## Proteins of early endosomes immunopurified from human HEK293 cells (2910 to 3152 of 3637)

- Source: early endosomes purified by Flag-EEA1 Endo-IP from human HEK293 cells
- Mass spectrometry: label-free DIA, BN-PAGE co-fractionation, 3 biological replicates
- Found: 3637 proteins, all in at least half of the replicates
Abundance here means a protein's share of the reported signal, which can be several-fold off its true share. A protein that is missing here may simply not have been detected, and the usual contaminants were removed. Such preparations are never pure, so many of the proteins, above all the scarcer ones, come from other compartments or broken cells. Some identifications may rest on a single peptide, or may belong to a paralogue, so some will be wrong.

Ribose-phosphate pyrophosphokinase 1 (PRPS1): 4.9 ppm; 5'-nucleotidase domain-containing protein 3 (NT5DC3): 4.9 ppm; Transmembrane protein 108 (TMEM108): 4.9 ppm, annotated in: membrane and postsynaptic density; P3 protein (SLC10A3): 4.9 ppm, annotated in: membrane; Alkaline phosphatase, germ cell type (ALPG): 4.9 ppm, annotated in: cell membrane; Translocating chain-associated membrane protein 1 (TRAM1): 4.9 ppm, annotated in: endoplasmic reticulum; 40-kDa huntingtin-associated protein (F8A1): 4.9 ppm, annotated in: cytoplasm and nucleus; NADH dehydrogenase [ubiquinone] flavoprotein 2, mitochondrial (NDUFV2): 4.9 ppm, annotated in: mitochondrion; A disintegrin and metalloproteinase with thrombospondin motifs 3 (ADAMTS3): 4.8 ppm, annotated in: secreted and extracellular space; Heme-binding protein 1 (HEBP1): 4.8 ppm, annotated in: cytoplasm; Palmitoyltransferase ZDHHC8 (ZDHHC8): 4.8 ppm, annotated in: Golgi and mitochondrion.
Putative Polycomb group protein ASXL3 (ASXL3): 4.8 ppm, annotated in: nucleus; Solute carrier family 35 member D3 (SLC35D3): 4.8 ppm, annotated in: cytoplasmic vesicle and secretory vesicle; Integrin beta-8 (ITGB8): 4.8 ppm, annotated in: cell membrane; Alanine--tRNA ligase, cytoplasmic (AARS1): 4.8 ppm, annotated in: cytoplasm and nucleus; Splicing factor 3A subunit 2 (SF3A2): 4.8 ppm, annotated in: nucleus; Fibroblast growth factor receptor 4 (FGFR4/FGFR3): 4.8 ppm, annotated in: cell membrane and endosome; ATP-dependent RNA helicase SUPV3L1, mitochondrial (SUPV3L1): 4.8 ppm, annotated in: nucleus and mitochondrion; Ninjurin-1 (NINJ1): 4.7 ppm, annotated in: cell membrane and synaptic cell membrane; GTP-binding protein Rheb (RHEB): 4.7 ppm, annotated in: endomembrane system and lysosome; Selenoprotein H (SELENOH): 4.7 ppm, found in 2 of 3; Small ribosomal subunit protein uS2m (MRPS2): 4.7 ppm, annotated in: mitochondrion.
CNK3/IPCEF1 fusion protein (CNK3/IPCEF1/CNKSR3): 4.7 ppm; Sideroflexin-4 (SFXN4): 4.7 ppm, annotated in: mitochondrion; Tubulin-specific chaperone A (TBCA): 4.7 ppm, annotated in: cytoplasm and cytoskeleton; Phosphoserine aminotransferase (PSAT1): 4.7 ppm; Ubiquitin-conjugating enzyme E2 H (UBE2H): 4.7 ppm, found in 2 of 3; Protein HIDE1 (HIDE1): 4.7 ppm, annotated in: membrane; Nuclear pore membrane glycoprotein 210 (NUP210): 4.7 ppm, annotated in: nucleus and nuclear pore complex; Pyruvate dehydrogenase phosphatase regulatory subunit, mitochondrial (PDPR): 4.7 ppm, annotated in: mitochondrion; Vacuolar protein sorting-associated protein 28 homolog (VPS28): 4.6 ppm, annotated in: cell membrane and late endosome membrane; Oxysterol-binding protein-related protein 9 (OSBPL9): 4.6 ppm, annotated in: late endosome membrane and Golgi; U6 snRNA-associated Sm-like protein LSm2 (LSM2): 4.6 ppm, annotated in: nucleus.
Protein AAR2 homolog (AAR2): 4.6 ppm; WAS/WASL-interacting protein family member 2 (WIPF2): 4.6 ppm, annotated in: cytoplasm and cytoskeleton; NADH dehydrogenase [ubiquinone] 1 beta subcomplex subunit 10 (NDUFB10): 4.6 ppm, annotated in: mitochondrion; 1-phosphatidylinositol 4,5-bisphosphate phosphodiesterase delta-1 (PLCD1): 4.6 ppm; MAGUK p55 subfamily member 7 (MPP7): 4.6 ppm, annotated in: membrane and lateral cell membrane; ATP-dependent RNA helicase A (DHX9): 4.6 ppm, annotated in: nucleus and nucleoplasm; Small ribosomal subunit protein eS21 (RPS21): 4.6 ppm, annotated in: cytoplasm and cytosol; Peripheral plasma membrane protein CASK (CASK): 4.6 ppm, annotated in: nucleus and cytoplasm; Hexokinase-1 (HK1): 4.6 ppm, annotated in: mitochondrion and cytoplasm; Propionyl-CoA carboxylase beta chain, mitochondrial (PCCB): 4.6 ppm, annotated in: mitochondrion; Transport and Golgi organization protein 1 homolog (MIA3): 4.6 ppm, annotated in: endoplasmic reticulum.
Intraflagellar transport protein 122 homolog (IFT122): 4.6 ppm, annotated in: cell projection and cilium; Mitochondrial sodium/calcium exchanger protein (SLC8B1): 4.5 ppm, annotated in: mitochondrion; Involucrin (IVL): 4.5 ppm, annotated in: cytoplasm; MAP/microtubule affinity-regulating kinase 3 (MARK3/MARK2): 4.5 ppm, found in 2 of 3, annotated in: cell membrane and cell projection; Ribosomal RNA processing protein 1 homolog A (RRP1): 4.5 ppm, found in 2 of 3, annotated in: nucleus and nucleolus; Lamina-associated polypeptide 2, isoforms beta/gamma (TMPO): 4.5 ppm, annotated in: nucleus and cytoplasm; NADH dehydrogenase [ubiquinone] flavoprotein 3, mitochondrial (NDUFV3): 4.5 ppm, annotated in: mitochondrion; Large ribosomal subunit protein uL11m (MRPL11): 4.5 ppm, annotated in: mitochondrion; Serpin B7 (SERPINB7): 4.5 ppm, annotated in: cytoplasm; Galactosylgalactosylxylosylprotein 3-beta-glucuronosyltransferase 3 (B3GAT3): 4.5 ppm, annotated in: Golgi; Solute carrier family 2, facilitated glucose transporter member 6 (SLC2A6): 4.5 ppm, annotated in: lysosome.
NADH dehydrogenase [ubiquinone] 1 alpha subcomplex assembly factor 3 (NDUFAF3): 4.5 ppm, annotated in: nucleus and mitochondrion; Large ribosomal subunit protein mL62 (MRPL58): 4.5 ppm, annotated in: mitochondrion; Butyrophilin subfamily 3 member A2 (BTN3A2): 4.4 ppm, annotated in: cell membrane; Myotrophin (MTPN): 4.4 ppm, annotated in: cytoplasm and nucleus; Protein cornichon homolog 2 (CNIH2): 4.4 ppm, annotated in: endoplasmic reticulum and postsynaptic cell membrane; Tubulin gamma-1 chain (TUBG1/TUBG2): 4.4 ppm, annotated in: cytoplasm and cytoskeleton; Butyrophilin subfamily 2 member A2 (BTN2A2): 4.4 ppm, annotated in: membrane; Zinc transporter ZIP9 (SLC39A9): 4.4 ppm, annotated in: Golgi and cell membrane; Protein ABHD13 (ABHD13): 4.4 ppm, found in 2 of 3, annotated in: membrane; Protein S100-A16 (S100A16): 4.4 ppm, annotated in: nucleus and nucleolus; Collagen alpha-1(XIV) chain (COL14A1): 4.4 ppm, annotated in: secreted and extracellular space.
Thiosulfate sulfurtransferase (TST): 4.4 ppm, annotated in: mitochondrion; Kinesin-1 heavy chain (KIF5B): 4.3 ppm, annotated in: cytoplasm and cytoskeleton; Protein S100-A13 (S100A13): 4.3 ppm, annotated in: cytoplasm and secreted; Probable ATP-dependent RNA helicase DDX20 (DDX20): 4.3 ppm, annotated in: cytoplasm and nucleus; 6-phosphogluconolactonase (PGLS): 4.3 ppm, annotated in: cytoplasm; CTD small phosphatase-like protein (CTDSPL): 4.3 ppm, annotated in: nucleus; 26S proteasome regulatory subunit 8 (PSMC5): 4.3 ppm, annotated in: cytoplasm and nucleus; Four and a half LIM domains protein 1 (FHL1): 4.3 ppm, annotated in: cytoplasm and nucleus; Transmembrane protein 59-like (TMEM59L): 4.3 ppm, annotated in: Golgi; Glucosamine-6-phosphate deaminase 1 (GNPDA1): 4.2 ppm, annotated in: cytoplasm; Ribose-5-phosphate isomerase (RPIA): 4.2 ppm.
Calcium homeostasis endoplasmic reticulum protein (CHERP): 4.2 ppm, annotated in: cytoplasm and perinuclear region; Translational activator of cytochrome c oxidase 1 (TACO1): 4.2 ppm, annotated in: mitochondrion; 26S proteasome non-ATPase regulatory subunit 11 (PSMD11): 4.2 ppm, annotated in: nucleus and cytoplasm; Microtubule-associated protein RP/EB family member 1 (MAPRE1): 4.2 ppm, annotated in: cytoplasm and cytoskeleton; MICOS complex subunit MIC27 (APOOL): 4.1 ppm, annotated in: mitochondrion; Sorting nexin-13 (SNX13): 4.1 ppm, annotated in: early endosome membrane; 2-oxoglutarate dehydrogenase complex component E1 (OGDH): 4.1 ppm, annotated in: mitochondrion and nucleus; Vascular endothelial growth factor receptor 1 (FLT1): 4.1 ppm, annotated in: cell membrane and endosome; 2-hydroxyacyl-CoA lyase 1 (HACL1): 4.1 ppm, annotated in: peroxisome; Histone H2A.V (H2AZ2): 4.1 ppm, annotated in: nucleus and chromosome; Neutral amino acid uniporter 4 (SLC36A4): 4.1 ppm, annotated in: lysosome.
General vesicular transport factor p115 (USO1): 4.1 ppm, annotated in: cytoplasm and cytosol; Sphingosine-1-phosphate lyase 1 (SGPL1): 4.1 ppm, annotated in: endoplasmic reticulum; Choline-phosphate cytidylyltransferase B (PCYT1B): 4.1 ppm, annotated in: cytoplasm and endoplasmic reticulum; Dystrophia myotonica WD repeat-containing protein (DMWD): 4.1 ppm, annotated in: cytoplasm and nucleus; Microtubule-associated serine/threonine-protein kinase 4 (MAST4/RPS6KA3/MAST2/…): 4.1 ppm, annotated in: cytoplasm; Tetraspanin-31 (TSPAN31): 4 ppm, annotated in: membrane; Large ribosomal subunit protein eL24 (RPL24): 4 ppm, annotated in: cytoplasm; Serine/threonine-protein kinase PAK 4 (PAK4): 4 ppm, annotated in: cytoplasm; 72 kDa type IV collagenase (MMP2): 4 ppm, annotated in: secreted and extracellular space; BAG family molecular chaperone regulator 5 (BAG5): 4 ppm; S-adenosylmethionine synthase isoform type-1 (MAT1A): 4 ppm.
Pyridoxal kinase (PDXK): 4 ppm, annotated in: cytoplasm and cytosol; NADP-dependent malic enzyme (ME1): 4 ppm, annotated in: cytoplasm; ProSAAS (PCSK1N): 4 ppm, annotated in: secreted and Golgi; Isobutyryl-CoA dehydrogenase, mitochondrial (ACAD8): 4 ppm, annotated in: mitochondrion; Urokinase-type plasminogen activator (PLAU): 4 ppm, annotated in: secreted; Large ribosomal subunit protein uL29m (MRPL47): 4 ppm, annotated in: mitochondrion; Translation initiation factor eIF2B subunit alpha (EIF2B1): 4 ppm, annotated in: cytoplasm and cytosol; Peptidyl-prolyl cis-trans isomerase H (PPIH): 4 ppm, annotated in: nucleus and cytoplasm; Serine--tRNA ligase, cytoplasmic (SARS1): 4 ppm, annotated in: cytoplasm and nucleus; Plexin-B1 (PLXNB1): 4 ppm, annotated in: cell membrane and secreted; Spastin (SPAST): 4 ppm, annotated in: membrane and endoplasmic reticulum.
ER membrane protein complex subunit 2 (EMC2): 4 ppm, annotated in: endoplasmic reticulum; Protein FAM219A (FAM219A): 3.9 ppm; Aspartate--tRNA ligase, mitochondrial (DARS2): 3.9 ppm, annotated in: mitochondrion; Cytochrome c oxidase subunit 1 (MT-CO1): 3.9 ppm, annotated in: mitochondrion; BRISC and BRCA1-A complex member 1 (BABAM1): 3.9 ppm, annotated in: cytoplasm and nucleus; Transmembrane protein 161A (TMEM161A): 3.9 ppm, annotated in: membrane; N-acyl-phosphatidylethanolamine-hydrolyzing phospholipase D (NAPEPLD): 3.9 ppm, annotated in: Golgi and early endosome membrane; Endothelial differentiation-related factor 1 (EDF1): 3.9 ppm, annotated in: cytoplasm and nucleus; 5'-nucleotidase (NT5E): 3.9 ppm, annotated in: cell membrane; Adenosine 5'-monophosphoramidase HINT2 (HINT2): 3.9 ppm, annotated in: mitochondrion; Torsin-1A (TOR1A): 3.9 ppm, annotated in: endoplasmic reticulum and nucleus.
Wolframin (WFS1): 3.9 ppm, annotated in: endoplasmic reticulum and cytoplasmic vesicle; Sodium channel protein type 10 subunit alpha (SCN10A): 3.9 ppm, found in 2 of 3, annotated in: cell membrane; Transmembrane protein 132B (TMEM132B): 3.9 ppm, annotated in: membrane; Dpy-19 like C-mannosyltransferase 1 (DPY19L1): 3.9 ppm; 5-hydroxymethyl-dUMP N-hydrolase (DNPH1): 3.9 ppm, annotated in: cytoplasm and nucleus; Large ribosomal subunit protein uL22m (MRPL22): 3.9 ppm, annotated in: mitochondrion; Large ribosomal subunit protein uL13 (RPL13A/RPL13AP3): 3.9 ppm, annotated in: cytoplasm; Exophilin-5 (EXPH5): 3.9 ppm; Transmembrane protein 70, mitochondrial (TMEM70): 3.9 ppm, annotated in: mitochondrion; Semaphorin-7A (SEMA7A): 3.9 ppm, annotated in: cell membrane; CMP-N-acetylneuraminate-beta-galactosamide-alpha-2,3-sialyltransferase 2 (ST3GAL2): 3.9 ppm, annotated in: Golgi and secreted.
Eukaryotic translation initiation factor 4H (EIF4H): 3.9 ppm, annotated in: cytoplasm and perinuclear region; ELMO domain-containing protein 3 (ELMOD3): 3.8 ppm, annotated in: cell projection and stereocilium; CXXC-type zinc finger protein 1 (CXXC1): 3.8 ppm, annotated in: nucleus; Adenylosuccinate lyase (ADSL): 3.8 ppm; Transcription factor E2F7 (E2F7): 3.8 ppm, annotated in: nucleus; Homeodomain-interacting protein kinase 1 (HIPK1): 3.8 ppm, annotated in: nucleus and cytoplasm; Potassium voltage-gated channel subfamily A member 2 (KCNA2/KCNA3/KCNA1): 3.8 ppm, annotated in: cell membrane and membrane; Tetraspanin-33 (TSPAN33): 3.8 ppm, annotated in: cell membrane and cell junction; GMP reductase 2 (GMPR2): 3.8 ppm; Twinfilin-1 (TWF1): 3.8 ppm, annotated in: cytoplasm and cytoskeleton; Immunity-related GTPase family Q protein (IRGQ): 3.8 ppm, annotated in: lysosome and cytoplasmic vesicle.
PDZ domain-containing protein 8 (PDZD8): 3.8 ppm, annotated in: endoplasmic reticulum; Arfaptin-1 (ARFIP1): 3.8 ppm, annotated in: Golgi; Holocytochrome c-type synthase (HCCS): 3.8 ppm, annotated in: mitochondrion and membrane; Mitochondrial intermediate peptidase (MIPEP): 3.8 ppm, annotated in: mitochondrion; CD2-associated protein (CD2AP): 3.8 ppm, annotated in: cytoplasm and cytoskeleton; Phosphatidate cytidylyltransferase 2 (CDS2): 3.8 ppm, annotated in: endoplasmic reticulum; Neurofascin (NFASC): 3.8 ppm, annotated in: cell membrane and cell junction; Ferrochelatase, mitochondrial (FECH): 3.8 ppm, annotated in: mitochondrion; Large ribosomal subunit protein mL48 (MRPL48): 3.7 ppm, annotated in: mitochondrion; Xylosyl- and glucuronyltransferase LARGE1 (LARGE1): 3.7 ppm, annotated in: Golgi; NIF3-like protein 1 (NIF3L1): 3.7 ppm, annotated in: cytoplasm and nucleus.
Small integral membrane protein 12 (SMIM12): 3.7 ppm, annotated in: membrane; Large ribosomal subunit protein eL43 (RPL37A): 3.7 ppm, found in 2 of 3, annotated in: cytoplasm; 2-iminobutanoate/2-iminopropanoate deaminase (RIDA): 3.7 ppm, found in 2 of 3, annotated in: cytoplasm and nucleus; Ubiquitin thioesterase OTUB2 (OTUB2): 3.7 ppm, found in 2 of 3; Large ribosomal subunit protein mL38 (MRPL38): 3.7 ppm, found in 2 of 3, annotated in: mitochondrion; Zinc finger FYVE domain-containing protein 1 (ZFYVE1): 3.7 ppm, annotated in: Golgi and endoplasmic reticulum; 3-oxoacyl-[acyl-carrier-protein] synthase, mitochondrial (OXSM): 3.7 ppm, annotated in: mitochondrion; Gigaxonin (GAN): 3.6 ppm, annotated in: cytoplasm and cytoskeleton; Phosphoenolpyruvate carboxykinase [GTP], mitochondrial (PCK2): 3.6 ppm, annotated in: mitochondrion; Stromal interaction molecule 1 (STIM1): 3.6 ppm, annotated in: cell membrane and endoplasmic reticulum; Peptidyl-prolyl cis-trans isomerase E (PPIE): 3.6 ppm, found in 2 of 3, annotated in: nucleus.
Polyadenylate-binding protein 1-like (PABPC1L): 3.6 ppm, annotated in: cytoplasm; Tubulin beta-1 chain (TUBB1): 3.6 ppm, annotated in: cytoplasm and cytoskeleton; Cartilage oligomeric matrix protein (COMP): 3.6 ppm, annotated in: secreted and extracellular space; Sodium-dependent lysophosphatidylcholine symporter 1 (MFSD2A): 3.6 ppm, annotated in: cell membrane and endoplasmic reticulum; S-adenosylmethionine synthase isoform type-2 (MAT2A): 3.6 ppm; NADH dehydrogenase [ubiquinone] iron-sulfur protein 4, mitochondrial (NDUFS4): 3.6 ppm, annotated in: mitochondrion; Elongin-B (ELOB): 3.6 ppm, annotated in: nucleus; Large ribosomal subunit protein uL4 (RPL4): 3.6 ppm, annotated in: cytoplasm; Cadherin-24 (CDH24): 3.6 ppm, annotated in: cell membrane; Repulsive guidance molecule A (RGMA): 3.6 ppm, annotated in: cell membrane; Armadillo-like helical domain-containing protein 4 (ARMH4): 3.6 ppm, annotated in: membrane.
Protein eva-1 homolog B (EVA1B): 3.6 ppm, found in 2 of 3, annotated in: membrane; Receptor-type tyrosine-protein phosphatase zeta (PTPRZ1): 3.6 ppm, annotated in: cell membrane and secreted; Sterol O-acyltransferase 1 (SOAT1): 3.6 ppm, annotated in: endoplasmic reticulum; Arf-GAP domain and FG repeat-containing protein 1 (AGFG1): 3.6 ppm, annotated in: nucleus and cytoplasmic vesicle; Zinc finger C2HC domain-containing protein 1B (ZC2HC1B): 3.5 ppm; Plasma membrane calcium-transporting ATPase 3 (ATP2B3): 3.5 ppm, annotated in: cell membrane and presynaptic cell membrane; Choline/ethanolamine transporter FLVCR2 (FLVCR2): 3.5 ppm, annotated in: cell membrane and mitochondrion; Mannosyl-oligosaccharide glucosidase (MOGS): 3.5 ppm, annotated in: endoplasmic reticulum; Mitochondrial inner membrane protein OXA1L (OXA1L): 3.5 ppm, annotated in: mitochondrion; Coatomer subunit gamma-2 (COPG2): 3.5 ppm, found in 2 of 3, annotated in: cytoplasm and cytosol; Acetyl-CoA carboxylase 1 (ACACA): 3.5 ppm, annotated in: cytoplasm and cytosol.
Dedicator of cytokinesis protein 5 (DOCK5): 3.5 ppm, annotated in: cytoplasm and cell membrane; GDP-L-fucose synthase (GFUS): 3.5 ppm; Biotinidase (BTD): 3.5 ppm, annotated in: secreted and extracellular space; Mitochondrial ribosome and complex I assembly factor AltMIEF1 (MIEF1): 3.5 ppm, annotated in: mitochondrion; Serpin H1 (SERPINH1): 3.5 ppm, annotated in: endoplasmic reticulum; Protein FAM89A (FAM89A): 3.5 ppm; Asparaginyl-tRNA synthetase (NARS2): 3.4 ppm, found in 2 of 3, annotated in: mitochondrion; Thioredoxin-like protein 1 (TXNL1): 3.4 ppm, annotated in: cytoplasm and nucleus; Proteasome adapter and scaffold protein ECM29 (ECPAS): 3.4 ppm, annotated in: endoplasmic reticulum and endosome; Baculoviral IAP repeat-containing protein 3 (BIRC3/BIRC2): 3.4 ppm, annotated in: cytoplasm and nucleus; Gamma-aminobutyric acid receptor-associated protein-like 1 (GABARAPL1): 3.4 ppm, annotated in: cytoplasmic vesicle and autophagosome.
Large ribosomal subunit protein eL14 (RPL14): 3.4 ppm, found in 2 of 3, annotated in: cytoplasm; Small ribosomal subunit protein mS29 (DAP3): 3.4 ppm, annotated in: mitochondrion; Neurofilament light polypeptide (NEFL/VIM/DES): 3.4 ppm, annotated in: cell projection and axon; Diacylglycerol lipase-alpha (DAGLA): 3.4 ppm, annotated in: cell membrane and postsynaptic density membrane; Phostensin (PPP1R18): 3.4 ppm, annotated in: cytoplasm and cytoskeleton; Large ribosomal subunit protein uL24m (MRPL24): 3.4 ppm, annotated in: mitochondrion; Phosphoribosyl pyrophosphate synthase-associated protein 2 (PRPSAP2): 3.4 ppm; Protein FRG1 (FRG1): 3.4 ppm, annotated in: nucleus and cajal body; Leptin receptor gene-related protein (LEPROT): 3.4 ppm, annotated in: Golgi and endosome membrane; Hedgehog-interacting protein (HHIP): 3.4 ppm, annotated in: cell membrane and secreted; Large ribosomal subunit protein uL18m (MRPL18): 3.4 ppm, annotated in: mitochondrion.
Intercellular adhesion molecule 5 (ICAM5): 3.4 ppm, annotated in: membrane; Complex I assembly factor TIMMDC1, mitochondrial (TIMMDC1): 3.4 ppm, annotated in: mitochondrion; Ribonuclease 7 (RNASE7): 3.4 ppm, annotated in: secreted; Zinc finger and BTB domain-containing protein 16 (ZBTB16): 3.3 ppm, annotated in: nucleus and nuclear body; E3 ubiquitin-protein ligase NRDP1 (RNF41): 3.3 ppm; Mitochondrial import inner membrane translocase subunit Tim29 (TIMM29): 3.3 ppm, annotated in: mitochondrion; Kinesin-like protein KIF1A (KIF1A): 3.3 ppm, annotated in: cytoplasm and cytoskeleton; Mitochondrial import inner membrane translocase subunit Tim23 (TIMM23): 3.3 ppm, annotated in: mitochondrion; THO complex subunit 4 (ALYREF): 3.3 ppm, annotated in: nucleus and cytoplasm; Myelin protein zero-like protein 3 (MPZL3): 3.3 ppm, annotated in: membrane; Ribonuclease inhibitor (RNH1): 3.3 ppm, annotated in: cytoplasm and nucleus.
Prostaglandin E synthase 3 (PTGES3): 3.2 ppm, annotated in: cytoplasm; Protein unc-45 homolog A (UNC45A): 3.2 ppm, annotated in: cytoplasm and perinuclear region; RNA transcription, translation and transport factor protein (RTRAF): 3.2 ppm, annotated in: nucleus and cytoplasm; Ankyrin repeat and sterile alpha motif domain-containing protein 1B (ANKS1B): 3.2 ppm, found in 2 of 3, annotated in: cytoplasm and nucleus; BRI3-binding protein (BRI3BP): 3.2 ppm, found in 2 of 3, annotated in: mitochondrion; HLA class II histocompatibility antigen, DP alpha 1 chain (HLA-DPA1): 3.2 ppm, annotated in: cell membrane and endoplasmic reticulum; Cullin-7 (CUL7/CUL9): 3.2 ppm, annotated in: cytoplasm and cytoskeleton; Ceruloplasmin (CP): 3.1 ppm, annotated in: secreted; Nucleoprotein TPR (TPR): 3.1 ppm, annotated in: nucleus and nuclear pore complex; E3 ubiquitin ligase RNF157 (RNF157): 3.1 ppm, annotated in: cytoplasm; Somatostatin receptor type 2 (SSTR2): 3.1 ppm, annotated in: cell membrane and cytoplasm.
Monocarboxylate transporter 4 (SLC16A3): 3.1 ppm, annotated in: cell membrane and basolateral cell membrane; Sulfite oxidase, mitochondrial (SUOX): 3.1 ppm, annotated in: mitochondrion; PDZ and LIM domain protein 1 (PDLIM1): 3.1 ppm, annotated in: cytoplasm and cytoskeleton; Proton-coupled zinc antiporter SLC30A9, mitochondrial (SLC30A9): 3.1 ppm, annotated in: mitochondrion and nucleus; Inactive C-alpha-formylglycine-generating enzyme 2 (SUMF2): 3.1 ppm, annotated in: endoplasmic reticulum; Probable E3 ubiquitin-protein ligase HECTD4 (HECTD4): 3.1 ppm, annotated in: membrane; 26S proteasome non-ATPase regulatory subunit 8 (PSMD8): 3.1 ppm; Leucine--tRNA ligase, cytoplasmic (LARS1): 3.1 ppm, found in 2 of 3, annotated in: cytoplasm; Oxaloacetate tautomerase FAHD2B, mitochondrial (FAHD2B/FAHD2A): 3 ppm, annotated in: mitochondrion; Hippocalcin-like protein 4 (HPCAL4): 3 ppm; Talin-1 (TLN1): 3 ppm, annotated in: cell projection and ruffle membrane.
Protein YIPF5 (YIPF5): 3 ppm, annotated in: endoplasmic reticulum and Golgi.